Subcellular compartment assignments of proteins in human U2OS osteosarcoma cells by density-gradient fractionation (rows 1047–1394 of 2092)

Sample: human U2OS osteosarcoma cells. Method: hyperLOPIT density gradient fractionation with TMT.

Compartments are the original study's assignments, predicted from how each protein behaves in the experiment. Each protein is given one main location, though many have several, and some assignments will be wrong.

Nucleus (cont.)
Coiled-coil domain-containing protein 9 (CCDC9) [Q9Y3X0]; Coiled-coil domain-containing protein 9B (CCDC9B) [Q6ZUT6]; Cyclin-K (CCNK) [O75909]; Cyclin-T1 (CCNT1) [O60563]; CD2-associated protein (CD2AP) [Q9Y5K6]: annotated in UniProt as cytoplasm and cytoskeleton; CD2 antigen cytoplasmic tail-binding protein 2 (CD2BP2) [O95400]; Cell division cycle protein 16 homolog (CDC16) [Q13042]: annotated in UniProt as cytoplasm and cytoskeleton; Cell division cycle protein 23 homolog (CDC23) [Q9UJX2]; Anaphase-promoting complex subunit CDC26 (CDC26) [Q8NHZ8]; Pre-mRNA-processing factor 17 (CDC40) [O60508]; Cell division cycle 5-like protein (CDC5L) [Q99459]; Cell division cycle 7-related protein kinase (CDC7) [O00311]; Parafibromin (CDC73) [Q6P1J9]; Cell division cycle-associated protein 2 (CDCA2) [Q69YH5]; Cyclin-dependent kinase 10 (CDK10) [Q15131]: annotated in UniProt as cytoplasm and cytoskeleton; Cyclin-dependent kinase 12 (CDK12) [Q9NYV4]; Cyclin-dependent kinase 2 (CDK2) [P24941]; Cyclin-dependent kinase 9 (CDK9) [P50750]; CDKN2A-interacting protein (CDKN2AIP) [Q9NXV6]; CDKN2AIP N-terminal-like protein (CDKN2AIPNL) [Q96HQ2]; CCAAT/enhancer-binding protein zeta (CEBPZ) [Q03701]; CUGBP Elav-like family member 1 (CELF1) [Q92879]; Centrosomal protein of 131 kDa (CEP131) [Q9UPN4]: annotated in UniProt as cytoplasm and cytoskeleton; Centrosomal protein of 192 kDa (CEP192) [Q8TEP8]: annotated in UniProt as cytoplasm and cytoskeleton.
Centrosomal protein of 290 kDa (CEP290) [O15078]; Centrosomal protein of 41 kDa (CEP41) [Q9BYV8]: annotated in UniProt as cytoplasm and cytoskeleton; Cilia- and flagella-associated protein 20 (CFAP20) [Q9Y6A4]; Chromatin assembly factor 1 subunit A (CHAF1A) [Q13111]; Chromatin assembly factor 1 subunit B (CHAF1B) [Q13112]; Chromosome alignment-maintaining phosphoprotein 1 (CHAMP1) [Q96JM3]; Chromodomain-helicase-DNA-binding protein 1 (CHD1) [O14646]; Chromodomain-helicase-DNA-binding protein 3 (CHD3) [Q12873]; Chromodomain-helicase-DNA-binding protein 4 (CHD4) [Q14839]; Chromodomain-helicase-DNA-binding protein 6 (CHD6) [Q8TD26]; Chromodomain-helicase-DNA-binding protein 8 (CHD8) [Q9HCK8]; Calcium homeostasis endoplasmic reticulum protein (CHERP) [Q8IWX8]: annotated in UniProt as cytoplasm and perinuclear region; Chromosome transmission fidelity protein 18 homolog (CHTF18) [Q8WVB6]; Chromatin target of PRMT1 protein (CHTOP) [Q9Y3Y2]; Cold-inducible RNA-binding protein (CIRBP) [Q14011]; Cip1-interacting zinc finger protein (CIZ1) [Q9ULV3]; Dual specificity protein kinase CLK3 (CLK3) [P49761]; Protein CMSS1 (CMSS1) [Q9BQ75]; Cap-specific mRNA (nucleoside-2'-O-)-methyltransferase 1 (CMTR1) [Q8N1G2]; Calponin-1 (CNN1) [P51911]; Coilin (COIL) [P38432]; Cleavage and polyadenylation specificity factor subunit 1 (CPSF1) [Q10570]; Cleavage and polyadenylation specificity factor subunit 2 (CPSF2) [Q9P2I0]; Cleavage and polyadenylation specificity factor subunit 3 (CPSF3) [Q9UKF6].
Cleavage and polyadenylation specificity factor subunit 4 (CPSF4) [O95639]; Cleavage and polyadenylation specificity factor subunit 6 (CPSF6) [Q16630]; Cleavage and polyadenylation specificity factor subunit 7 (CPSF7) [Q8N684]; CREB-binding protein (CREBBP) [Q92793]; Cysteine-rich PDZ-binding protein (CRIPT) [Q9P021]: annotated in UniProt as cytoplasm and synapse; Dihydropyrimidinase-related protein 1 (CRMP1) [Q14194]: annotated in UniProt as cytoplasm and cytoskeleton; Crooked neck-like protein 1 (CRNKL1) [Q9BZJ0]; Cleavage stimulation factor subunit 1 (CSTF1) [Q05048]; Cleavage stimulation factor subunit 2 (CSTF2) [P33240]; Cleavage stimulation factor subunit 2 tau variant (CSTF2T) [Q9H0L4]; Cleavage stimulation factor subunit 3 (CSTF3) [Q12996]; Cancer/testis antigen family 45 member A2 (CT45A2) [Q5DJT8]; C-terminal-binding protein 2 (CTBP2) [P56545]; Transcriptional repressor CTCF (CTCF) [P49711]; RNA polymerase-associated protein CTR9 homolog (CTR9) [Q6PD62]; Src substrate cortactin (CTTN) [Q14247]: annotated in UniProt as cytoplasm and cytoskeleton; Cullin-3 (CUL3) [Q13618]; Cullin-4A (CUL4A) [Q13619]; Cullin-4B (CUL4B) [Q13620]; Pre-mRNA-splicing factor CWC22 homolog (CWC22) [Q9HCG8]; CWF19-like protein 1 (CWF19L1) [Q69YN2]; CWF19-like protein 2 (CWF19L2) [Q2TBE0]; CXXC-type zinc finger protein 1 (CXXC1) [Q9P0U4]; DDB1- and CUL4-associated factor 13 (DCAF13) [Q9NV06].
DDB1- and CUL4-associated factor 7 (DCAF7) [P61962]; DNA damage-binding protein 1 (DDB1) [Q16531]; Probable ATP-dependent RNA helicase DDX10 (DDX10) [Q13206]; ATP-dependent RNA helicase DDX18 (DDX18) [Q9NVP1]; Probable ATP-dependent RNA helicase DDX20 (DDX20) [Q9UHI6]; Nucleolar RNA helicase 2 (DDX21) [Q9NR30]; Probable ATP-dependent RNA helicase DDX23 (DDX23) [Q9BUQ8]; ATP-dependent RNA helicase DDX24 (DDX24) [Q9GZR7]; Probable ATP-dependent RNA helicase DDX27 (DDX27) [Q96GQ7]; ATP-dependent RNA helicase DDX39A (DDX39A) [O00148]; Spliceosome RNA helicase DDX39B (DDX39B) [Q13838]; Probable ATP-dependent RNA helicase DDX41 (DDX41) [Q9UJV9]; ATP-dependent RNA helicase DDX42 (DDX42) [Q86XP3]; Probable ATP-dependent RNA helicase DDX46 (DDX46) [Q7L014]; Probable ATP-dependent RNA helicase DDX47 (DDX47) [Q9H0S4]; Probable ATP-dependent RNA helicase DDX5 (DDX5) [P17844]; ATP-dependent RNA helicase DDX50 (DDX50) [Q9BQ39]; ATP-dependent RNA helicase DDX51 (DDX51) [Q8N8A6]; Probable ATP-dependent RNA helicase DDX52 (DDX52) [Q9Y2R4]; ATP-dependent RNA helicase DDX55 (DDX55) [Q8NHQ9]; Probable ATP-dependent RNA helicase DDX56 (DDX56) [Q9NY93]; ATP-dependent RNA helicase DHX15 (DHX15) [O43143]; Pre-mRNA-splicing factor ATP-dependent RNA helicase DHX16 (DHX16) [O60231]; ATP-dependent RNA helicase DHX33 (DHX33) [Q9H6R0].
Probable ATP-dependent RNA helicase DHX35 (DHX35) [Q9H5Z1]; ATP-dependent DNA/RNA helicase DHX36 (DHX36) [Q9H2U1]; Pre-mRNA-splicing factor ATP-dependent RNA helicase PRP16 (DHX38) [Q92620]; Probable ATP-dependent RNA helicase DHX40 (DHX40) [Q8IX18]; ATP-dependent RNA helicase DHX8 (DHX8) [Q14562]; ATP-dependent RNA helicase A (DHX9) [Q08211]; Death-inducer obliterator 1 (DIDO1) [Q9BTC0]; Dimethyladenosine transferase (DIMT1) [Q9UNQ2]; Exosome complex exonuclease RRP44 (DIS3) [Q9Y2L1]; H/ACA ribonucleoprotein complex subunit DKC1 (DKC1) [O60832]; Disks large-associated protein 5 (DLGAP5) [Q15398]; DnaJ homolog subfamily C member 17 (DNAJC17) [Q9NVM6]; DnaJ homolog subfamily C member 2 (DNAJC2) [Q99543]; DnaJ homolog subfamily C member 8 (DNAJC8) [O75937]; Dynamin-1 (DNM1) [Q05193]: annotated in UniProt as cell membrane and membrane; DNA (cytosine-5)-methyltransferase 3A (DNMT3A) [Q9Y6K1]; Deoxynucleotidyltransferase terminal-interacting protein 1 (DNTTIP1) [Q9H147]; Deoxynucleotidyltransferase terminal-interacting protein 2 (DNTTIP2) [Q5QJE6]; Zinc finger protein ubi-d4 (DPF2) [Q92785]; Dr1-associated corepressor (DRAP1) [Q14919]; Ribonuclease 3 (DROSHA) [Q9NRR4]; Dynein light chain 2, cytoplasmic (DYNLL2) [Q96FJ2]: annotated in UniProt as cytoplasm and cytoskeleton; Dynein light chain roadblock-type 1 (DYNLRB1) [Q9NP97]: annotated in UniProt as cytoplasm and cytoskeleton; Probable rRNA-processing protein EBP2 (EBNA1BP2) [Q99848].
Elongation factor 1-beta (EEF1B2) [P24534]; Elongation factor 1-delta (EEF1D) [P29692]; Elongation factor 1-gamma (EEF1G) [P26641]; 116 kDa U5 small nuclear ribonucleoprotein component (EFTUD2) [Q15029]; Eukaryotic translation initiation factor 1 (EIF1) [P41567]: annotated in UniProt as cytoplasm; Eukaryotic translation initiation factor 2 subunit 2 (EIF2S2) [P20042]: annotated in UniProt as cytoplasm and cytosol; Eukaryotic translation initiation factor 2 subunit 3 (EIF2S3) [P41091]: annotated in UniProt as cytoplasm and cytosol; Eukaryotic initiation factor 4A-III (EIF4A3) [P38919]; Eukaryotic translation initiation factor 4 gamma 1 (EIF4G1) [Q04637]; Eukaryotic translation initiation factor 5B (EIF5B) [O60841]: annotated in UniProt as cytoplasm; ELAV-like protein 1 (ELAVL1) [Q15717]; ELAV-like protein 2 (ELAVL2) [Q12926]; Echinoderm microtubule-associated protein-like 3 (EML3) [Q32P44]; BRCA2-interacting transcriptional repressor EMSY (EMSY) [Q7Z589]; Transcription and mRNA export factor ENY2 (ENY2) [Q9NPA8]; Histone acetyltransferase p300 (EP300) [Q09472]; ELKS/Rab6-interacting/CAST family member 1 (ERC1) [Q8IUD2]: annotated in UniProt as cytoplasm and cytoskeleton; DNA excision repair protein ERCC-6 (ERCC6) [Q03468]; DNA excision repair protein ERCC-6-like (ERCC6L) [Q2NKX8]; ETS domain-containing transcription factor ERF (ERF) [P50548]; N-acetyltransferase ESCO2 (ESCO2) [Q56NI9]; ESF1 homolog (ESF1) [Q9H501]; RNA-binding protein EWS (EWSR1) [Q01844]; Exosome complex component CSL4 (EXOSC1) [Q9Y3B2].
Exosome complex component 10 (EXOSC10) [Q01780]; Exosome complex component RRP4 (EXOSC2) [Q13868]; Exosome complex component RRP40 (EXOSC3) [Q9NQT5]; Exosome complex component RRP41 (EXOSC4) [Q9NPD3]; Exosome complex component RRP46 (EXOSC5) [Q9NQT4]; Exosome complex component MTR3 (EXOSC6) [Q5RKV6]; Exosome complex component RRP42 (EXOSC7) [Q15024]; Exosome complex component RRP43 (EXOSC8) [Q96B26]; Exosome complex component RRP45 (EXOSC9) [Q06265]; Serine protease FAM111B (FAM111B) [Q6SJ93]; Protein FAM76B (FAM76B) [Q5HYJ3]; Protein FAM98B (FAM98B) [Q52LJ0]; Fanconi anemia group D2 protein (FANCD2) [Q9BXW9]; Fanconi anemia group I protein (FANCI) [Q9NVI1]; rRNA 2'-O-methyltransferase fibrillarin (FBL) [P22087]; F-box/LRR-repeat protein 18 (FBXL18) [Q96ME1]; Formin-binding protein 4 (FNBP4) [Q8N3X1]; Forkhead box protein K1 (FOXK1) [P85037]; Forkhead box protein K2 (FOXK2) [Q01167]; Forkhead box protein P1 (FOXP1) [Q9H334]; Protein FRA10AC1 (FRA10AC1) [Q70Z53]; Protein FRG1 (FRG1) [Q14331]; pre-rRNA 2'-O-ribose RNA methyltransferase FTSJ3 (FTSJ3) [Q8IY81]; Far upstream element-binding protein 3 (FUBP3) [Q96I24].
RNA-binding protein FUS (FUS) [P35637]; UAP56-interacting factor (FYTTD1) [Q96QD9]; GA-binding protein alpha chain (GABPA) [Q06546]; H/ACA ribonucleoprotein complex subunit 1 (GAR1) [Q9NY12]; Transcriptional repressor p66-alpha (GATAD2A) [Q86YP4]; Transcriptional repressor p66-beta (GATAD2B) [Q8WXI9]; Gem-associated protein 4 (GEMIN4) [P57678]; Glucocorticoid modulatory element-binding protein 1 (GMEB1) [Q9Y692]; Nucleolar GTP-binding protein 2 (GNL2) [Q13823]; Guanine nucleotide-binding protein-like 3 (GNL3) [Q9BVP2]; Guanine nucleotide-binding protein-like 3-like protein (GNL3L) [Q9NVN8]; Glucosamine 6-phosphate N-acetyltransferase (GNPNAT1) [Q96EK6]: annotated in UniProt as Golgi and endosome membrane; Golgin subfamily A member 2 (GOLGA2) [Q08379]: annotated in UniProt as Golgi and endoplasmic reticulum; G patch domain-containing protein 8 (GPATCH8) [Q9UKJ3]; G-patch domain and KOW motifs-containing protein (GPKOW) [Q92917]; Glutamate-rich WD repeat-containing protein 1 (GRWD1) [Q9BQ67]; Transcription initiation factor IIB (GTF2B) [Q00403]; General transcription factor IIE subunit 1 (GTF2E1) [P29083]; Transcription initiation factor IIE subunit beta (GTF2E2) [P29084]; General transcription factor IIF subunit 1 (GTF2F1) [P35269]; General transcription factor IIF subunit 2 (GTF2F2) [P13984]; General transcription factor II-I (GTF2I) [P78347]; General transcription factor 3C polypeptide 2 (GTF3C2) [Q8WUA4]; General transcription factor 3C polypeptide 3 (GTF3C3) [Q9Y5Q9].
General transcription factor 3C polypeptide 5 (GTF3C5) [Q9Y5Q8]; GTP-binding protein 4 (GTPBP4) [Q9BZE4]; HAUS augmin-like complex subunit 3 (HAUS3) [Q68CZ6]: annotated in UniProt as cytoplasm and cytoskeleton; HBS1-like protein (HBS1L) [Q9Y450]: annotated in UniProt as cytoplasm; Host cell factor 1 (HCFC1) [P51610]; Histone deacetylase 1 (HDAC1) [Q13547]; Histone deacetylase 2 (HDAC2) [Q92769]; Histone deacetylase 3 (HDAC3) [O15379]; HEAT repeat-containing protein 1 (HEATR1) [Q9H583]; Holliday junction recognition protein (HJURP) [Q8NCD3]; High mobility group protein 20A (HMG20A) [Q9NP66]; SWI/SNF-related matrix-associated actin-dependent regulator of chromatin subfamily E member 1-related (HMG20B) [Q9P0W2]; High mobility group protein HMGI-C (HMGA2) [P52926]; High mobility group protein B3 (HMGB3) [O15347]; Non-histone chromosomal protein HMG-17 (HMGN2) [P05204]; High mobility group nucleosome-binding domain-containing protein 4 (HMGN4) [O00479]; High mobility group nucleosome-binding domain-containing protein 5 (HMGN5) [P82970]; Heterogeneous nuclear ribonucleoprotein A0 (HNRNPA0) [Q13151]; Heterogeneous nuclear ribonucleoproteins A2/B1 (HNRNPA2B1) [P22626]; Heterogeneous nuclear ribonucleoprotein A3 (HNRNPA3) [P51991]; Heterogeneous nuclear ribonucleoprotein A/B (HNRNPAB) [Q99729]; Heterogeneous nuclear ribonucleoproteins C1/C2 (HNRNPC) [P07910]; Heterogeneous nuclear ribonucleoprotein D0 (HNRNPD) [Q14103]; Heterogeneous nuclear ribonucleoprotein D-like (HNRNPDL) [O14979].
Heterogeneous nuclear ribonucleoprotein H (HNRNPH1) [P31943]; Heterogeneous nuclear ribonucleoprotein H2 (HNRNPH2) [P55795]; Heterogeneous nuclear ribonucleoprotein H3 (HNRNPH3) [P31942]; Heterogeneous nuclear ribonucleoprotein L (HNRNPL) [P14866]; Heterogeneous nuclear ribonucleoprotein L-like (HNRNPLL) [Q8WVV9]; Heterogeneous nuclear ribonucleoprotein M (HNRNPM) [P52272]; Heterogeneous nuclear ribonucleoprotein U (HNRNPU) [Q00839]; Heterogeneous nuclear ribonucleoprotein U-like protein 1 (HNRNPUL1) [Q9BUJ2]; Heterogeneous nuclear ribonucleoprotein U-like protein 2 (HNRNPUL2) [Q1KMD3]; Heat shock 70 kDa protein 14 (HSPA14) [Q0VDF9]: annotated in UniProt as cytoplasm and cytosol; 17S U2 SnRNP complex component HTATSF1 (HTATSF1) [O43719]; Insulin-like growth factor 2 mRNA-binding protein 2 (IGF2BP2) [Q9Y6M1]; Protein Red (IK) [Q13123]; Interleukin enhancer-binding factor 2 (ILF2) [Q12905]; Integrin-linked kinase-associated serine/threonine phosphatase 2C (ILKAP) [Q9H0C8]: annotated in UniProt as cytoplasm; U3 small nucleolar ribonucleoprotein protein IMP3 (IMP3) [Q9NV31]; U3 small nucleolar ribonucleoprotein protein IMP4 (IMP4) [Q96G21]; Inverted formin-2 (INF2) [Q27J81]: annotated in UniProt as cytoplasm and perinuclear region; SOSS complex subunit C (INIP) [Q9NRY2]; Integrator complex subunit 11 (INTS11) [Q5TA45]; Integrator complex subunit 13 (INTS13) [Q9NVM9]; Integrator complex subunit 3 (INTS3) [Q68E01]; Integrator complex subunit 7 (INTS7) [Q9NVH2]; Integrator complex subunit 9 (INTS9) [Q9NV88].
Interferon regulatory factor 2-binding protein 1 (IRF2BP1) [Q8IU81]; Interferon regulatory factor 2-binding protein 2 (IRF2BP2) [Q7Z5L9]; Probable E3 ubiquitin-protein ligase IRF2BPL (IRF2BPL) [Q9H1B7]; Interferon-stimulated 20 kDa exonuclease-like 2 (ISG20L2) [Q9H9L3]; Pre-mRNA-splicing factor ISY1 homolog (ISY1) [Q9ULR0]; Protein IWS1 homolog (IWS1) [Q96ST2]; Transcription factor Jun (JUN) [P05412]; Transcription factor JunB (JUNB) [P17275]; Lysine-specific histone demethylase 1A (KDM1A) [O60341]; Lysine-specific demethylase 2A (KDM2A) [Q9Y2K7]; KH domain-containing, RNA-binding, signal transduction-associated protein 1 (KHDRBS1) [Q07666]; KH domain-containing, RNA-binding, signal transduction-associated protein 3 (KHDRBS3) [O75525]; Far upstream element-binding protein 2 (KHSRP) [Q92945]; DNA/RNA-binding protein KIN17 (KIN) [O60870]; Kelch-like protein 7 (KLHL7) [Q8IXQ5]; Lysine-rich nucleolar protein 1 (KNOP1) [Q1ED39]; Small kinetochore-associated protein (KNSTRN) [Q9Y448]; Protein KRI1 homolog (KRI1) [Q8N9T8]; KRR1 small subunit processome component homolog (KRR1) [Q13601]; La-related protein 7 (LARP7) [Q4G0J3]; Ribosomal biogenesis protein LAS1L (LAS1L) [Q9Y4W2]; Leukocyte receptor cluster member 1 (LENG1) [Q96BZ8]; Leukocyte receptor cluster member 8 (LENG8) [Q96PV6]; Protein LLP homolog (LLPH) [Q9BRT6].
Phosphatidate phosphatase LPIN1 (LPIN1) [Q14693]; Protein LSM14 homolog A (LSM14A) [Q8ND56]: annotated in UniProt as cytoplasm and p-body; U6 snRNA-associated Sm-like protein LSm2 (LSM2) [Q9Y333]; U6 snRNA-associated Sm-like protein LSm3 (LSM3) [P62310]; U6 snRNA-associated Sm-like protein LSm6 (LSM6) [P62312]; U6 snRNA-associated Sm-like protein LSm7 (LSM7) [Q9UK45]; Cell growth-regulating nucleolar protein (LYAR) [Q9NX58]; Mitotic spindle assembly checkpoint protein MAD1 (MAD1L1) [Q9Y6D9]; Protein MAK16 homolog (MAK16) [Q9BXY0]; Microtubule-associated protein 1S (MAP1S) [Q66K74]; Microtubule-associated protein RP/EB family member 2 (MAPRE2) [Q15555]: annotated in UniProt as cytoplasm and cytoskeleton; Matrin-3 (MATR3) [P43243]; Protein max (MAX) [P61244]; Methyl-CpG-binding domain protein 3 (MBD3) [O95983]; Muscleblind-like protein 1 (MBNL1) [Q9NR56]; DNA replication licensing factor MCM3 (MCM3) [P25205]; DNA replication licensing factor MCM5 (MCM5) [P33992]; Midasin (MDN1) [Q9NU22]; Methyl-CpG-binding protein 2 (MECP2) [P51608]; Mediator of RNA polymerase II transcription subunit 1 (MED1) [Q15648]; Mediator of RNA polymerase II transcription subunit 12 (MED12) [Q93074]; Mediator of RNA polymerase II transcription subunit 14 (MED14) [O60244]; Mediator of RNA polymerase II transcription subunit 15 (MED15) [Q96RN5]; Mediator of RNA polymerase II transcription subunit 16 (MED16) [Q9Y2X0].
Mediator of RNA polymerase II transcription subunit 17 (MED17) [Q9NVC6]; Mediator of RNA polymerase II transcription subunit 20 (MED20) [Q9H944]; Mediator of RNA polymerase II transcription subunit 23 (MED23) [Q9ULK4]; Mediator of RNA polymerase II transcription subunit 24 (MED24) [O75448]; Mediator of RNA polymerase II transcription subunit 29 (MED29) [Q9NX70]; Mediator of RNA polymerase II transcription subunit 4 (MED4) [Q9NPJ6]; Mediator of RNA polymerase II transcription subunit 8 (MED8) [Q96G25]; 7SK snRNA methylphosphate capping enzyme (MEPCE) [Q7L2J0]; Microfibrillar-associated protein 1 (MFAP1) [P55081]; MAX gene-associated protein (MGA) [Q8IWI9]; Mitotic deacetylase-associated SANT domain protein (MIDEAS) [Q6PJG2]; U3 small nucleolar ribonucleoprotein protein MPP10 (MPHOSPH10) [O00566]; M-phase phosphoprotein 6 (MPHOSPH6) [Q99547]; mRNA turnover protein 4 homolog (MRTO4) [Q9UKD2]; DNA mismatch repair protein Msh2 (MSH2) [P43246]; DNA mismatch repair protein Msh6 (MSH6) [P52701]; Metastasis-associated protein MTA1 (MTA1) [Q13330]; Metastasis-associated protein MTA2 (MTA2) [O94776]; Metastasis-associated protein MTA3 (MTA3) [Q9BTC8]; Exosome RNA helicase MTR4 (MTREX) [P42285]; Myb-binding protein 1A (MYBBP1A) [Q9BQG0]; c-Myc-binding protein (MYCBP) [Q99417]; Myelin expression factor 2 (MYEF2) [Q9P2K5]; NGFI-A-binding protein 2 (NAB2) [Q15742].
Nucleus accumbens-associated protein 1 (NACC1) [Q96RE7]; RNA cytidine acetyltransferase (NAT10) [Q9H0A0]; Nuclear cap-binding protein subunit 1 (NCBP1) [Q09161]; Nuclear cap-binding protein subunit 2 (NCBP2) [P52298]; Nuclear receptor coactivator 2 (NCOA2) [Q15596]; Nuclear receptor coactivator 5 (NCOA5) [Q9HCD5]; Nuclear receptor corepressor 2 (NCOR2) [Q9Y618]; Kinetochore protein NDC80 homolog (NDC80) [O14777]; Negative elongation factor B (NELFB) [Q8WX92]; Negative elongation factor E (NELFE) [P18615]; Nucleolus and neural progenitor protein (NEPRO) [Q6NW34]; Nestin (NES) [P48681]; Nuclear factor 1 C-type (NFIC) [P08651]; Nuclear transcription factor Y subunit gamma (NFYC) [Q13952]; Neuroguidin (NGDN) [Q8NEJ9]; H/ACA ribonucleoprotein complex subunit 2 (NHP2) [Q9NX24]; MKI67 FHA domain-interacting nucleolar phosphoprotein (NIFK) [Q9BYG3]; Ninein (NIN) [Q8N4C6]: annotated in UniProt as cytoplasm and cytoskeleton; 60S ribosome subunit biogenesis protein NIP7 homolog (NIP7) [Q9Y221]; Uncharacterized protein NKAPD1 (NKAPD1) [Q6ZUT1]; NF-kappa-B-repressing factor (NKRF) [O15226]; Notchless protein homolog 1 (NLE1) [Q9NVX2]; Nucleolar complex protein 2 homolog (NOC2L) [Q9Y3T9]; Nucleolar complex protein 3 homolog (NOC3L) [Q8WTT2].
Nucleolar complex protein 4 homolog (NOC4L) [Q9BVI4]; Nucleolar protein 10 (NOL10) [Q9BSC4]; Nucleolar protein 11 (NOL11) [Q9H8H0]; Nucleolar protein 6 (NOL6) [Q9H6R4]; U3 small nucleolar RNA-associated protein NOL7 (NOL7) [Q9UMY1]; Nucleolar protein 8 (NOL8) [Q76FK4]; Polynucleotide 5'-hydroxyl-kinase NOL9 (NOL9) [Q5SY16]; Nucleolar and coiled-body phosphoprotein 1 (NOLC1) [Q14978]; Nucleolar MIF4G domain-containing protein 1 (NOM1) [Q5C9Z4]; Non-POU domain-containing octamer-binding protein (NONO) [Q15233]; H/ACA ribonucleoprotein complex subunit 3 (NOP10) [Q9NPE3]; Nucleolar protein 14 (NOP14) [P78316].